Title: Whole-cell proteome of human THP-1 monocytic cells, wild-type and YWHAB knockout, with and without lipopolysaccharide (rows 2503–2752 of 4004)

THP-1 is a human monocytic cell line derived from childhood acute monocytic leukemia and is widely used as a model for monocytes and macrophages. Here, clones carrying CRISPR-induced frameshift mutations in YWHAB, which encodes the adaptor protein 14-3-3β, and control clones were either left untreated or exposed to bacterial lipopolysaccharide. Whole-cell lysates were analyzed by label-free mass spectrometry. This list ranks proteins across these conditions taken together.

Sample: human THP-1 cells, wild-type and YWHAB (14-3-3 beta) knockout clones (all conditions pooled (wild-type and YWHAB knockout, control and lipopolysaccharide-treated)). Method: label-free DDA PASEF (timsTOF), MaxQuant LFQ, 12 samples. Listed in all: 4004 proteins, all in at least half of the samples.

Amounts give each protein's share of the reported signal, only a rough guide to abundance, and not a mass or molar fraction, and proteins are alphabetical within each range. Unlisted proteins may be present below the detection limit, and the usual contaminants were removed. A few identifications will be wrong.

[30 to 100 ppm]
Symbol	Accession	Protein
AAR2	Q9Y312	Protein AAR2 homolog
AARSD1	Q9BTE6	Alanyl-tRNA editing protein Aarsd1
AATF	Q9NY61	Protein AATF
ABCF3	Q9NUQ8	ATP-binding cassette sub-family F member 3
ACAP2	Q15057	Arf-GAP with coiled-coil, ANK repeat and PH domain-containing protein 2
ACOT8	O14734	Acyl-coenzyme A thioesterase 8
ACOX1	Q15067	Peroxisomal acyl-coenzyme A oxidase 1
AFG2B	Q9BVQ7	ATPase family gene 2 protein homolog B
ALDH5A1	P51649	Succinate-semialdehyde dehydrogenase, mitochondrial
ANKFY1	Q9P2R3	Rabankyrin-5
ANKMY2	Q8IV38	Ankyrin repeat and MYND domain-containing protein 2
ANLN	Q9NQW6	Anillin
APOBEC3C	Q9NRW3	DNA dC->dU-editing enzyme APOBEC-3C
APOOL	Q6UXV4	MICOS complex subunit MIC27
ARL6IP1	Q15041	ADP-ribosylation factor-like protein 6-interacting protein 1
ARL6IP4	Q66PJ3	ADP-ribosylation factor-like protein 6-interacting protein 4
ASH2L	Q9UBL3	Set1/Ash2 histone methyltransferase complex subunit ASH2
ASPSCR1	Q9BZE9	Tether containing UBX domain for GLUT4
ATAD1	Q8NBU5	Outer mitochondrial transmembrane helix translocase
ATG4B	Q9Y4P1	Cysteine protease ATG4B
ATP2B4	P23634	Plasma membrane calcium-transporting ATPase 4
ATP6V0A1	Q93050	V-type proton ATPase 116 kDa subunit a 1
BACC1	Q8IXM2	BPTF-associated chromatin complex component 1
BAZ1A	Q9NRL2	Bromodomain adjacent to zinc finger domain protein 1A
BMP8A/BMP8B	Q7Z5Y6	Bone morphogenetic protein 8A
BRAT1	Q6PJG6	Integrator complex assembly factor BRAT1
BRD2	P25440	Bromodomain-containing protein 2
CASP3	P42574	Caspase-3
CBX8	Q9HC52	Chromobox protein homolog 8
CCDC168	Q8NDH2	Leucine-rich repeat transmembrane protein CCDC168
CCDC22	O60826	Coiled-coil domain-containing protein 22
CCDC86	Q9H6F5	Coiled-coil domain-containing protein 86
CD38	P28907	ADP-ribosyl cyclase/cyclic ADP-ribose hydrolase 1
CDC23	Q9UJX2	Cell division cycle protein 23 homolog
CDK2	P24941	Cyclin-dependent kinase 2
CDK9	P50750	Cyclin-dependent kinase 9
CEP170	Q5SW79	Centrosomal protein of 170 kDa
CFAP298	P57076	Cilia- and flagella-associated protein 298
CGGBP1	Q9UFW8	CGG triplet repeat-binding protein 1
CLCN7	P51798	H(+)/Cl(-) exchange transporter 7
CMC1	Q7Z7K0	COX assembly mitochondrial protein homolog
CNOT2	Q9NZN8	CCR4-NOT transcription complex subunit 2
COG2	Q14746	Conserved oligomeric Golgi complex subunit 2
COMMD1	Q8N668	COMM domain-containing protein 1
COMMD3	Q9UBI1	COMM domain-containing protein 3
CPSF1	Q10570	Cleavage and polyadenylation specificity factor subunit 1
CRELD2	Q6UXH1	Protein disulfide isomerase CRELD2
CRYZL1	O95825	Quinone oxidoreductase-like protein 1
CUTC	Q9NTM9	Copper homeostasis protein cutC homolog
CZIB	Q9NWV4	CXXC motif containing zinc binding protein
DBN1	Q16643	Drebrin
DCTN1	Q14203	Dynactin subunit 1
DDX3Y	O15523	ATP-dependent RNA helicase DDX3Y
DDX47	Q9H0S4	Probable ATP-dependent RNA helicase DDX47
DDX54	Q8TDD1	ATP-dependent RNA helicase DDX54
DDX55	Q8NHQ9	ATP-dependent RNA helicase DDX55
DHX16	O60231	Pre-mRNA-splicing factor ATP-dependent RNA helicase DHX16
DHX29	Q7Z478	ATP-dependent RNA helicase DHX29
DHX38	Q92620	Pre-mRNA-splicing factor ATP-dependent RNA helicase PRP16
DMXL2	Q8TDJ6	DmX-like protein 2
DNAJC13	O75165	DnaJ homolog subfamily C member 13
DNPEP	Q9ULA0	Aspartyl aminopeptidase
DNTTIP1	Q9H147	Deoxynucleotidyltransferase terminal-interacting protein 1
DR1	Q01658	Protein Dr1
DRG2	P55039	Developmentally-regulated GTP-binding protein 2
EARS2	Q5JPH6	Nondiscriminating glutamyl-tRNA synthetase EARS2, mitochondrial
ECPAS	Q5VYK3	Proteasome adapter and scaffold protein ECM29
EDC3	Q96F86	Enhancer of mRNA-decapping protein 3
EEF1AKMT1	Q8WVE0	EEF1A lysine methyltransferase 1
EEF2K	O00418	Eukaryotic elongation factor 2 kinase
EEFSEC	P57772	Selenocysteine-specific elongation factor
ELAC2	Q9BQ52	Zinc phosphodiesterase ELAC protein 2
ERAL1	O75616	GTPase Era, mitochondrial
EVL	Q9UI08	Ena/VASP-like protein
EXOC1	Q9NV70	Exocyst complex component 1
EXOC7	Q9UPT5	Exocyst complex component 7
FAM136A	Q96C01	Protein FAM136A
FOXRED1	Q96CU9	FAD-dependent oxidoreductase domain-containing protein 1
FTSJ1	Q9UET6	tRNA (cytidine(32)/guanosine(34)-2'-O)-methyltransferase
FUNDC2	Q9BWH2	FUN14 domain-containing protein 2
FXR2	P51116	RNA-binding protein FXR2
GABARAPL2	P60520	Gamma-aminobutyric acid receptor-associated protein-like 2
GBF1	Q92538	Golgi-specific brefeldin A-resistance guanine nucleotide exchange factor 1
GDAP2	Q9NXN4	Ganglioside-induced differentiation-associated protein 2
GLRX	P35754	Glutaredoxin-1
GNPAT	O15228	Dihydroxyacetone phosphate acyltransferase
GOLGA2	Q08379	Golgin subfamily A member 2
GOLPH3	Q9H4A6	Golgi phosphoprotein 3
GPD1L	Q8N335	Glycerol-3-phosphate dehydrogenase 1-like protein
GPHN	Q9NQX3	Gephyrin
GPKOW	Q92917	G-patch domain and KOW motifs-containing protein
GPX4	P36969	Phospholipid hydroperoxide glutathione peroxidase GPX4
GRIPAP1	Q4V328	GRIP1-associated protein 1
H2BC13	Q99880	Histone H2B type 1-L
HDGFL2	Q7Z4V5	Hepatoma-derived growth factor-related protein 2
HEATR1	Q9H583	HEAT repeat-containing protein 1
HECTD1	Q9ULT8	E3 ubiquitin-protein ligase HECTD1
HMBS	P08397	Porphobilinogen deaminase
HSBP1	O75506	Heat shock factor-binding protein 1
HSPA13	P48723	Heat shock 70 kDa protein 13
HYAL3	O43820	Hyaluronidase-3
ILVBL	A1L0T0	2-hydroxyacyl-CoA lyase 2
ISCU	Q9H1K1	Iron-sulfur cluster assembly enzyme ISCU
KIF14	Q15058	Kinesin-like protein KIF14
KIF22	Q14807	Kinesin-like protein KIF22
KRI1	Q8N9T8	Protein KRI1 homolog
LACTB	P83111	Serine beta-lactamase-like protein LACTB, mitochondrial
LAS1L	Q9Y4W2	Ribosomal biogenesis protein LAS1L
LPCAT1	Q8NF37	Lysophosphatidylcholine acyltransferase 1
LRWD1	Q9UFC0	Leucine-rich repeat and WD repeat-containing protein 1
LUC7L	Q9NQ29	Putative RNA-binding protein Luc7-like 1
LYN	P07948	Tyrosine-protein kinase Lyn
MAEA	Q7L5Y9	E3 ubiquitin-protein transferase MAEA
MAFG	O15525	Transcription factor MafG
MAP1B	P46821	Microtubule-associated protein 1B
MARCKS	P29966	Myristoylated alanine-rich C-kinase substrate
MCAT	Q8IVS2	Malonyl-CoA-acyl carrier protein transacylase, mitochondrial
MCEMP1	Q8IX19	Mast cell-expressed membrane protein 1
MCMBP	Q9BTE3	Mini-chromosome maintenance complex-binding protein
MCRIP2	Q9BUT9	MAPK regulated corepressor interacting protein 2
METTL13	Q8N6R0	eEF1A lysine and N-terminal methyltransferase
MFAP1	P55081	Microfibrillar-associated protein 1
MICU1	Q9BPX6	Calcium uptake protein 1, mitochondrial
MMUT	P22033	Methylmalonyl-CoA mutase, mitochondrial
MOGS	Q13724	Mannosyl-oligosaccharide glucosidase
MRPL14	Q6P1L8	Large ribosomal subunit protein uL14m
MRPL17	Q9NRX2	Large ribosomal subunit protein bL17m
MRPL27	Q9P0M9	Large ribosomal subunit protein bL27m
MRPS14	O60783	Small ribosomal subunit protein uS14m
MRPS18B	Q9Y676	Small ribosomal subunit protein mS40
MRPS18C	Q9Y3D5	Small ribosomal subunit protein bS18m
MRPS21	P82921	Small ribosomal subunit protein bS21m
MRPS34	P82930	Small ribosomal subunit protein mS34
MRPS5	P82675	Small ribosomal subunit protein uS5m
MSH3	P20585	DNA mismatch repair protein Msh3
MTA1	Q13330	Metastasis-associated protein MTA1
MTMR9	Q96QG7	Myotubularin-related protein 9
MYH14	Q7Z406	Myosin-14
NABP2	Q9BQ15	SOSS complex subunit B1
NAGA	P17050	Alpha-N-acetylgalactosaminidase
NDUFS4	O43181	NADH dehydrogenase [ubiquinone] iron-sulfur protein 4, mitochondrial
NEMF	O60524	Ribosome quality control complex subunit NEMF
NEU1	Q99519	Sialidase-1
NFS1	Q9Y697	Cysteine desulfurase
NFYC	Q13952	Nuclear transcription factor Y subunit gamma
NGDN	Q8NEJ9	Neuroguidin
NHLRC2	Q8NBF2	NHL repeat-containing protein 2
NIPSNAP1	Q9BPW8	Protein NipSnap homolog 1
NIT1	Q86X76	Deaminated glutathione amidase
NOC2L	Q9Y3T9	Nucleolar complex protein 2 homolog
NOC3L	Q8WTT2	Nucleolar complex protein 3 homolog
NUDT9	Q9BW91	ADP-ribose pyrophosphatase, mitochondrial
NUP153	P49790	Nuclear pore complex protein Nup153
NUSAP1	Q9BXS6	Nucleolar and spindle-associated protein 1
OGFOD1	Q8N543	Prolyl 3-hydroxylase OGFOD1
OTUD6B	Q8N6M0	Deubiquitinase OTUD6B
PAAF1	Q9BRP4	Proteasomal ATPase-associated factor 1
PACSIN2	Q9UNF0	Protein kinase C and casein kinase substrate in neurons protein 2
PARN	O95453	Poly(A)-specific ribonuclease PARN
PARVG	Q9HBI0	Gamma-parvin
PBRM1	Q86U86	Protein polybromo-1
PCYT1A	P49585	Choline-phosphate cytidylyltransferase A
PCYT2	Q99447	Ethanolamine-phosphate cytidylyltransferase
PDCD2	Q16342	Programmed cell death protein 2
PGM1	P36871	Phosphoglucomutase-1
PLXNB2	O15031	Plexin-B2
PNPO	Q9NVS9	Pyridoxine-5'-phosphate oxidase
POLR3C	Q9BUI4	DNA-directed RNA polymerase III subunit RPC3
PPP1R27	Q86WC6	Protein phosphatase 1 regulatory subunit 27
PPP4R3A	Q6IN85	Serine/threonine-protein phosphatase 4 regulatory subunit 3A
PPWD1	Q96BP3	Peptidylprolyl isomerase domain and WD repeat-containing protein 1
PRKACA	P17612	cAMP-dependent protein kinase catalytic subunit alpha
PRPSAP2	O60256	Phosphoribosyl pyrophosphate synthase-associated protein 2
PRSS57	Q6UWY2	Serine protease 57
PSME3IP1	Q9GZU8	PSME3-interacting protein
PSPH	P78330	Phosphoserine phosphatase
PTDSS1	P48651	Phosphatidylserine synthase 1
PTPN23	Q9H3S7	Tyrosine-protein phosphatase non-receptor type 23
PWP2	Q15269	Periodic tryptophan protein 2 homolog
QRSL1	Q9H0R6	Glutamyl-tRNA(Gln) amidotransferase subunit A, mitochondrial
RABGGTA	Q92696	Geranylgeranyl transferase type-2 subunit alpha
RAF1	P04049	RAF proto-oncogene serine/threonine-protein kinase
RAMAC/RAMACL	Q9BTL3	RNA guanine-N7 methyltransferase activating subunit
RAP1GDS1	P52306	Rap1 GTPase-GDP dissociation stimulator 1
RAP2C	Q9Y3L5	Ras-related protein Rap-2c
REEP5	Q00765	Receptor expression-enhancing protein 5
RFC5	P40937	Replication factor C subunit 5
RHEB	Q15382	GTP-binding protein Rheb
RING1	Q06587	E3 ubiquitin-protein ligase RING1
RMDN1	Q96DB5	Regulator of microtubule dynamics protein 1
RNF2	Q99496	E3 ubiquitin-protein ligase RING2
RPP40	O75818	Ribonuclease P protein subunit p40
RPUSD2	Q8IZ73	Pseudouridylate synthase RPUSD2
RRM2	P31350	Ribonucleoside-diphosphate reductase subunit M2
RUNX1	Q01196	Runt-related transcription factor 1
SARS2	Q9NP81	Serine--tRNA ligase, mitochondrial
SCML2	Q9UQR0	Sex comb on midleg-like protein 2
SCRIB	Q14160	Protein scribble homolog
SEPTIN5	Q99719	Septin-5
SH3GLB1	Q9Y371	Endophilin-B1
SKIC3	Q6PGP7	Superkiller complex protein 3
SKP2	Q13309	S-phase kinase-associated protein 2
SMAD4	Q13485	Mothers against decapentaplegic homolog 4
SMC1B	Q8NDV3	Structural maintenance of chromosomes protein 1B
SNUPN	O95149	Snurportin-1
SNX12	Q9UMY4	Sorting nexin-12
SNX27	Q96L92	Sorting nexin-27
SPAG7	O75391	Sperm-associated antigen 7
SSNA1	O43805	Microtubule nucleation factor SSNA1
STRN	O43815	Striatin
STT3B	Q8TCJ2	Dolichyl-diphosphooligosaccharide--protein glycosyltransferase subunit STT3B
STX4	Q12846	Syntaxin-4
SUMF2	Q8NBJ7	Inactive C-alpha-formylglycine-generating enzyme 2
SURF6	O75683	Surfeit locus protein 6
TAB1	Q15750	TGF-beta-activated kinase 1 and MAP3K7-binding protein 1
TACC1	O75410	Transforming acidic coiled-coil-containing protein 1
TAP2	Q03519	Antigen peptide transporter 2
TAX1BP1	Q86VP1	Tax1-binding protein 1
TBCD	Q9BTW9	Tubulin-specific chaperone D
TBK1	Q9UHD2	Serine/threonine-protein kinase TBK1
TERF2	Q15554	Telomeric repeat-binding factor 2
TFDP1	Q14186	Transcription factor Dp-1
TLE1/TLE4	Q04724	Transducin-like enhancer protein 1
TMA16	Q96EY4	Translation machinery-associated protein 16
TMEM209	Q96SK2	Transmembrane protein 209
TMEM30A	Q9NV96	Cell cycle control protein 50A
TOR1A	O14656	Torsin-1A
TP53BP1	Q12888	TP53-binding protein 1
TPRKB	Q9Y3C4	EKC/KEOPS complex subunit TPRKB
TRMT2A	Q8IZ69	tRNA (uracil-5-)-methyltransferase homolog A
TRMT61A	Q96FX7	tRNA (adenine(58)-N(1))-methyltransferase catalytic subunit TRMT61A
TYMP	P19971	Thymidine phosphorylase
UBE2O	Q9C0C9	(E3-independent) E2 ubiquitin-conjugating enzyme
UBE2S	Q16763	Ubiquitin-conjugating enzyme E2 S
UBE2Z	Q9H832	Ubiquitin-conjugating enzyme E2 Z
UBE3A	Q05086	Ubiquitin-protein ligase E3A
UBE4A	Q14139	Ubiquitin conjugation factor E4 A
UTP20	O75691	Small subunit processome component 20 homolog
UTRN	P46939	Utrophin
VAV1	P15498	Proto-oncogene vav
VPS18	Q9P253	Vacuolar protein sorting-associated protein 18 homolog
VPS28	Q9UK41	Vacuolar protein sorting-associated protein 28 homolog
WARS2	Q9UGM6	Tryptophan--tRNA ligase, mitochondrial
WASHC4	Q2M389	WASH complex subunit 4
WDHD1	O75717	WD repeat and HMG-box DNA-binding protein 1
WDR70	Q9NW82	WD repeat-containing protein 70
WDR75	Q8IWA0	WD repeat-containing protein 75
WIPI2	Q9Y4P8	WD repeat domain phosphoinositide-interacting protein 2
ZC3H18	Q86VM9	Zinc finger CCCH domain-containing protein 18
ZNF326	Q5BKZ1	DBIRD complex subunit ZNF326